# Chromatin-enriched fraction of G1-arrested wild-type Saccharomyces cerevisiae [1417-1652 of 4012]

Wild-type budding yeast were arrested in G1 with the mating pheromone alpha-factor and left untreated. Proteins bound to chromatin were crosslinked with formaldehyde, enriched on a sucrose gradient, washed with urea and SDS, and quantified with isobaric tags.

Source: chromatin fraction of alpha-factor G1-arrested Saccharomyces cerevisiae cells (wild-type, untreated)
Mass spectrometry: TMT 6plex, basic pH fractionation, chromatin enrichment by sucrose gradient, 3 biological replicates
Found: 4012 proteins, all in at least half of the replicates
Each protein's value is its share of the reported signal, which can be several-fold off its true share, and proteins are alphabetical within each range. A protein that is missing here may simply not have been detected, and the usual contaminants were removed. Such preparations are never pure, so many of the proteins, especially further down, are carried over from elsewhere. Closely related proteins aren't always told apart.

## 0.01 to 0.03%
AAH1 Adenine deaminase — known location: cytoplasm and nucleus
ADA2 SAGA complex subunit ADA2 — known location: nucleus
ADE1 Phosphoribosylaminoimidazole-succinocarboxamide synthase
ADE2 Phosphoribosylaminoimidazole carboxylase
AGE1 ADP-ribosylation factor GTPase-activating protein effector protein 1 — known location: cytoplasm
AIM24 Altered inheritance of mitochondria protein 24, mitochondrial — known location: mitochondrion
AIM45 Probable electron transfer flavoprotein subunit alpha, mitochondrial — known location: mitochondrion
ALD5 Aldehyde dehydrogenase 5, mitochondrial — known location: mitochondrion
APL4 AP-1 complex subunit gamma-1 — known location: cytoplasm and Golgi
ARA1 D-arabinose dehydrogenase [NAD(P)+] heavy chain — known location: cytoplasm
ARO3 Phospho-2-dehydro-3-deoxyheptonate aldolase, phenylalanine-inhibited
AST1 Protein AST1 — known location: cell membrane and membrane raft
ATP20 ATP synthase subunit g, mitochondrial — known location: mitochondrion
BAS1 Myb-like DNA-binding protein BAS1 — known location: nucleus
BDH1 (R,R)-butanediol dehydrogenase — known location: cytoplasm
BUL1 Ubiquitin ligase-binding protein BUL1 — known location: cytoplasm
BUR6 Negative cofactor 2 complex subunit alpha — known location: nucleus
BZZ1 Protein BZZ1 — known location: cytoplasm and cytoskeleton
CAP2 F-actin-capping protein subunit beta — known location: cytoplasm and cytoskeleton
CBP6 Cytochrome B pre-mRNA-processing protein 6 — known location: mitochondrion
CCL1 Cyclin CCL1
CDC40 Pre-mRNA-processing factor 17 — known location: nucleus
CDC42 Cell division control protein 42 — known location: cell membrane
CDH1 APC/C activator protein CDH1 — known location: cytoplasm and nucleus
CFT2 Cleavage factor two protein 2 — known location: nucleus
CHA1 Catabolic L-serine/threonine dehydratase — known location: mitochondrion
CIT1 Citrate synthase, mitochondrial — known location: mitochondrion
CKB2 Casein kinase II subunit beta'
CMD1 Calmodulin — known location: cytoplasm and cytoskeleton
CNS1 Hsp70/Hsp90 co-chaperone CNS1 — known location: cytoplasm
CPS1 Carboxypeptidase S — known location: vacuole
CRP1 Cruciform DNA-recognizing protein 1
CSN12 Cop9 signalosome complex subunit 12 — known location: cytoplasm and nucleus
CTF18 Chromosome transmission fidelity protein 18 — known location: nucleus
CUZ1 CDC48-associated ubiquitin-like/zinc finger protein 1 — known location: cytoplasm and nucleus
CYR1 Adenylate cyclase
DLD1 D-lactate dehydrogenase [cytochrome] 1, mitochondrial — known location: mitochondrion
DNF1 Phospholipid-transporting ATPase DNF1 — known location: cell membrane and endosome membrane
DOA1 Protein DOA1 — known location: nucleus and cytoplasm
DOS2 Protein DOS2
DPL1 Sphingosine-1-phosphate lyase — known location: endoplasmic reticulum
DUG2 Probable di- and tripeptidase DUG2 — known location: cytoplasm and nucleus
EHD3 Small ribosomal subunit protein mS47 — known location: mitochondrion
ELP3 Elongator complex protein 3 — known location: cytoplasm and nucleus
ERG10 Acetyl-CoA acetyltransferase — known location: cytoplasm and cytosol
ERG26 Sterol-4-alpha-carboxylate 3-dehydrogenase ERG26, decarboxylating — known location: endoplasmic reticulum
FAR8 Factor arrest protein 8 — known location: cytoplasm and endoplasmic reticulum
FMP10 Uncharacterized mitochondrial membrane protein FMP10 — known location: mitochondrion
FMP25 Protein FMP25, mitochondrial — known location: mitochondrion
FSH1 Family of serine hydrolases 1 — known location: cytoplasm and nucleus
GAS5 1,3-beta-glucanosyltransferase GAS5 — known location: secreted and cell wall
GCD7 Translation initiation factor eIF2B subunit beta — known location: cytoplasm and cytosol
GCN2 eIF-2-alpha kinase GCN2 — known location: cytoplasm
GDH2 NAD-specific glutamate dehydrogenase
GEP3 Genetic interactor of prohibitins 3, mitochondrial — known location: mitochondrion
GIP3 GLC7-interacting protein 3 — known location: cytoplasm and endoplasmic reticulum
GLE2 mRNA export factor GLE2 — known location: nucleus and nuclear pore complex
GLO1 Glyoxalase I
GRC3 Polynucleotide 5'-hydroxyl-kinase GRC3 — known location: nucleus and nucleolus
GVP36 Protein GVP36 — known location: Golgi
HAT1 Histone acetyltransferase type B catalytic subunit — known location: cytoplasm and nucleus
HBS1 Elongation factor 1 alpha-like protein — known location: cytoplasm
HCR1 Eukaryotic translation initiation factor 3 subunit J — known location: cytoplasm
HDA1 Histone deacetylase HDA1 — known location: nucleus
HEM3 Porphobilinogen deaminase
HFA1 Acetyl-CoA carboxylase, mitochondrial — known location: mitochondrion
HIR1 Protein HIR1 — known location: nucleus and chromosome
HIS7 Imidazole glycerol phosphate synthase hisHF
HOM2 Aspartate-semialdehyde dehydrogenase — known location: cytoplasm and cytosol
HRB1 Serine/arginine (SR)-type shuttling mRNA binding protein HRB1 — known location: cytoplasm and nucleus
HSV2 SVP1-like protein 2 — known location: endosome membrane and prevacuolar compartment membrane
HTL1 High temperature lethal protein 1 — known location: nucleus
HYR1 Glutathione peroxidase-like peroxiredoxin HYR1 — known location: cytoplasm and mitochondrion
IDH1 Isocitrate dehydrogenase [NAD] subunit 1, mitochondrial — known location: mitochondrion
IFA38 Very-long-chain 3-oxoacyl-CoA reductase — known location: endoplasmic reticulum
IMD2 Inosine-5'-monophosphate dehydrogenase 2 — known location: cytoplasm
INP51 Phosphatidylinositol 4,5-bisphosphate 5-phosphatase INP51 — known location: cytoplasm and cytoskeleton
IRC5 Uncharacterized ATP-dependent helicase IRC5 — known location: nucleus
JJJ2 J protein JJJ2 — known location: cytoplasm and nucleus
KEL3 Kelch repeat-containing protein 3
KIN1 Serine/threonine protein kinase KIN1 — known location: cytoplasm and cell membrane
KIN3 Serine/threonine-protein kinase KIN3
KRE2 Glycolipid 2-alpha-mannosyltransferase — known location: Golgi
LAA1 AP-1 accessory protein LAA1 — known location: Golgi and cytoplasmic vesicle
LAT1 Dihydrolipoyllysine-residue acetyltransferase component of pyruvate dehydrogenase complex, mitochondrial — known location: mitochondrion
LIA1 Deoxyhypusine hydroxylase — known location: cytoplasm and nucleus
LIP5 Lipoyl synthase, mitochondrial — known location: mitochondrion
LOS1 Exportin-T — known location: nucleus and cytoplasm
LTE1 Guanine nucleotide exchange factor LTE1 — known location: cytoplasm and bud
LYS4 Homoaconitase, mitochondrial — known location: mitochondrion
MAP2 Methionine aminopeptidase 2 — known location: cytoplasm
MAS2 Mitochondrial-processing peptidase subunit alpha — known location: mitochondrion
MCM10 Minichromosome maintenance protein 10 — known location: nucleus
MCX1 ATP-dependent clpX-like chaperone, mitochondrial — known location: mitochondrion
MET14 Adenylyl-sulfate kinase
MGR1 Mitochondrial inner membrane i-AAA protease supercomplex subunit MGR1 — known location: mitochondrion
MIC19 MICOS complex subunit MIC19 — known location: mitochondrion
MRN1 RNA-binding protein MRN1 — known location: cytoplasm
MRPL1 Large ribosomal subunit protein uL1m — known location: mitochondrion
MRPL15 Large ribosomal subunit protein mL57 — known location: mitochondrion
MRPL19 Large ribosomal subunit protein uL11m — known location: mitochondrion
MRPL27 Large ribosomal subunit protein mL41 — known location: mitochondrion
MRPL8 Large ribosomal subunit protein bL17m — known location: mitochondrion
MRPS28 Small ribosomal subunit protein uS15m — known location: mitochondrion
MRPS35 Small ribosomal subunit protein mS45 — known location: mitochondrion
MSC6 Meiotic sister-chromatid recombination protein 6, mitochondrial — known location: mitochondrion
MSS51 Protein MSS51, mitochondrial — known location: mitochondrion
MTC1 Maintenance of telomere capping protein 1 — known location: cytoplasm and cytoplasmic vesicle
MUD1 U1 small nuclear ribonucleoprotein A — known location: nucleus
MVP1 Sorting nexin MVP1 — known location: cytoplasm and endosome membrane
NBP35 Cytosolic Fe-S cluster assembly factor NBP35 — known location: cytoplasm and nucleus
NCP1 NADPH--cytochrome P450 reductase — known location: endoplasmic reticulum and mitochondrion
NMT1 Glycylpeptide N-tetradecanoyltransferase — known location: cytoplasm
NNF2 Protein NNF2 — known location: endoplasmic reticulum
NRP1 Putative RNA-binding protein involved in heterochromatin assembly — known location: chromosome and nucleus
NUT1 Mediator of RNA polymerase II transcription subunit 5 — known location: nucleus
ORC3 Origin recognition complex subunit 3 — known location: nucleus
ORC5 Origin recognition complex subunit 5 — known location: nucleus
OXA1 Mitochondrial inner membrane protein OXA1 — known location: mitochondrion
OXP1 5-oxoprolinase — known location: cytoplasm
OYE2 NADPH dehydrogenase 2 — known location: cytoplasm and nucleus
PAA1 Polyamine N-acetyltransferase 1 — known location: cytoplasm
PAF1 RNA polymerase II-associated protein 1 — known location: nucleus and nucleoplasm
PCM1 Phosphoacetylglucosamine mutase — known location: cytoplasm and nucleus
PCS60 Oxalate--CoA ligase — known location: peroxisome
PEP8 Carboxypeptidase Y-deficient protein 8
PET123 Small ribosomal subunit protein mS26 — known location: mitochondrion
PFY1 Profilin — known location: cytoplasm and cytoskeleton
PGC1 Phosphatidylglycerol phospholipase C — known location: mitochondrion and lipid droplet
PHO23 Transcriptional regulatory protein PHO23 — known location: nucleus
PHO85 Cyclin-dependent protein kinase PHO85 — known location: cytoplasm and nucleus
PHO86 Inorganic phosphate transporter PHO86 — known location: membrane
PIK1 Phosphatidylinositol 4-kinase PIK1 — known location: nucleus and Golgi
PMT1 Dolichyl-phosphate-mannose--protein mannosyltransferase 1 — known location: endoplasmic reticulum
POL12 DNA polymerase alpha subunit B — known location: nucleus
PPR1 Pyrimidine pathway regulatory protein 1 — known location: nucleus
PPX1 Polyphosphatase
PRE7 Proteasome subunit beta type-6 — known location: cytoplasm and nucleus
PRI1 DNA primase small subunit
PRP24 U4/U6 snRNA-associated-splicing factor PRP24 — known location: nucleus
PSP1 Protein PSP1 — known location: cytoplasm and mitochondrion
PUT3 Proline utilization trans-activator — known location: nucleus
RAD30 DNA polymerase eta — known location: nucleus
RBS1 RNA-binding suppressor of PAS kinase protein 1 — known location: cytoplasm
RFC3 Replication factor C subunit 3 — known location: nucleus
RFS1 Protein RFS1 — known location: cytoplasm and membrane raft
RHO5 GTP-binding protein RHO5 — known location: membrane and mitochondrion
RIM2 Mitochondrial pyrimidine nucleotide transporter RIM2 — known location: mitochondrion
RIX1 Pre-rRNA-processing protein RIX1 — known location: nucleus
RLM1 Transcription factor RLM1 — known location: nucleus
RLP24 Ribosome biogenesis protein RLP24 — known location: cytoplasm and nucleus
RNA14 mRNA 3'-end-processing protein RNA14 — known location: nucleus and cytoplasm
ROD1 Protein ROD1 — known location: membrane
RPA14 DNA-directed RNA polymerase I subunit RPA14 — known location: nucleus and nucleolus
RPB4 DNA-directed RNA polymerase II subunit RPB4 — known location: nucleus and cytoplasm
RPB9 DNA-directed RNA polymerase II subunit RPB9 — known location: nucleus and nucleolus
RPH1 DNA damage-responsive transcriptional repressor RPH1 — known location: nucleus
RPL9B Large ribosomal subunit protein uL6B — known location: cytoplasm
RPN8 26S proteasome regulatory subunit RPN8
RPS10B Small ribosomal subunit protein eS10B — known location: cytoplasm
RRN7 RNA polymerase I-specific transcription initiation factor RRN7 — known location: nucleus and nucleolus
RTN1 Reticulon-like protein 1 — known location: endoplasmic reticulum
RXT2 Transcriptional regulatory protein RXT2 — known location: nucleus
SAS4 Something about silencing protein 4 — known location: nucleus
SEC16 COPII coat assembly protein SEC16 — known location: endoplasmic reticulum
SEC17 Alpha-soluble NSF attachment protein — known location: membrane
SEC61 Protein transport protein SEC61 — known location: endoplasmic reticulum
SEC8 Exocyst complex component SEC8 — known location: cytoplasm and cell membrane
SEN54 tRNA-splicing endonuclease subunit SEN54 — known location: nucleus and endomembrane system
SET5 Histone-lysine N-methyltransferase SET5 — known location: nucleus and chromosome
SFK1 Protein SFK1 — known location: cell membrane
SHE10 Outer spore wall assembly protein SHE10 — known location: mitochondrion
SHE2 SWI5-dependent HO expression protein 2 — known location: cytoplasm and nucleus
SHY1 Cytochrome oxidase assembly protein SHY1 — known location: mitochondrion
SLA2 Protein SLA2 — known location: cell membrane and cytoplasm
SLM5 Asparagine--tRNA ligase, mitochondrial — known location: mitochondrion
SLX9 Ribosome biogenesis protein SLX9 — known location: nucleus and nucleolus
SMC6 Structural maintenance of chromosomes protein 6 — known location: nucleus and chromosome
SMY1 Kinesin-related protein SMY1 — known location: cytoplasm and cytoskeleton
SNM1 Ribonuclease MRP protein subunit SNM1 — known location: nucleus
SOL2 6-phosphogluconolactonase-like protein 2 — known location: cytoplasm
SPC2 Signal peptidase complex subunit 2 — known location: endoplasmic reticulum
SPC29 Spindle pole component 29 — known location: nucleus and cytoplasm
SPT10 Protein SPT10
SRP101 Signal recognition particle receptor subunit alpha homolog — known location: endoplasmic reticulum
SSB2 Ribosome-associated molecular chaperone SSB2 — known location: cytoplasm
STE11 Serine/threonine-protein kinase STE11
STE7 Serine/threonine-protein kinase STE7
SUA5 Threonylcarbamoyl-AMP synthase — known location: cytoplasm and nucleus
SUA7 Transcription initiation factor IIB — known location: nucleus
SWH1 Oxysterol-binding protein homolog 1 — known location: Golgi and nucleus
SYO1 Synchronized import protein 1 — known location: cytoplasm and nucleus
TAH11 Cell division cycle protein CDT1 — known location: cytoplasm and nucleus
THG1 tRNA(His) guanylyltransferase
THP3 Protein THP3 — known location: nucleus
TIF11 Eukaryotic translation initiation factor 1A
TMA16 Translation machinery-associated protein 16 — known location: nucleus
TMA22 Translation machinery-associated protein 22 — known location: cytoplasm
TOF1 Topoisomerase 1-associated factor 1 — known location: nucleus
TOH1 Probable circularly permuted 1,3-beta-glucanase YJL171C — known location: cell membrane
TOM20 Mitochondrial import receptor subunit TOM20 — known location: mitochondrion
TOR2 Serine/threonine-protein kinase TOR2 — known location: cell membrane and vacuole
TPD3 Protein phosphatase PP2A regulatory subunit A
TPI1 Triosephosphate isomerase
TPO3 Polyamine transporter 3 — known location: cell membrane
TRF5 Poly(A) RNA polymerase protein 1 — known location: nucleus and nucleolus
TUP1 General transcriptional corepressor TUP1 — known location: nucleus
UBC1 Ubiquitin-conjugating enzyme E2 1
UBP15 Ubiquitin carboxyl-terminal hydrolase 15 — known location: cytoplasm and cytosol
UFD2 E4 ubiquitin-protein ligase UFD2 — known location: cytoplasm and nucleus
URA5 Orotate phosphoribosyltransferase 1
VAC8 Vacuolar protein 8 — known location: vacuole
VMA6 V-type proton ATPase subunit d — known location: vacuole
VPS15 Serine/threonine-protein kinase VPS15 — known location: Golgi and endosome membrane
VPS16 Vacuolar protein sorting-associated protein 16 — known location: cytoplasm and vacuole
VPS24 Vacuolar protein-sorting-associated protein 24 — known location: endosome membrane and endomembrane system
WHI3 Protein WHI3
YAF9 Protein AF-9 homolog — known location: cytoplasm and nucleus
YBR242W 5'-deoxynucleotidase YBR242W
YCK1 Casein kinase I homolog 1 — known location: cell membrane and mitochondrion
YDL124W NADPH-dependent alpha-keto amide reductase — known location: cytoplasm and nucleus
YDR248C Probable gluconokinase — known location: cytoplasm
YER137C Uncharacterized protein YEL137C
YGL082W Uncharacterized protein YGL082W — known location: cytoplasm and nucleus
YGL108C Uncharacterized protein YGL108C — known location: cytoplasm and cytosol
YGR122W Uncharacterized protein YGR122W
YIL108W Putative zinc metalloproteinase YIL108W — known location: cytoplasm
YKU80 ATP-dependent DNA helicase II subunit 2 — known location: nucleus and chromosome
YME2 Mitochondrial escape protein 2 — known location: mitochondrion
YMR027W Damage-control phosphatase YMR027W
YNL040W Putative alanyl-tRNA editing protein alaX
YNL050C Uncharacterized protein YNL050C
YNL134C Uncharacterized protein YNL134C
YOL098C Uncharacterized protein YOL098C
YPL245W Uncharacterized protein YPL245W — known location: cytoplasm and nucleus
YTA6 Probable 26S proteasome subunit YTA6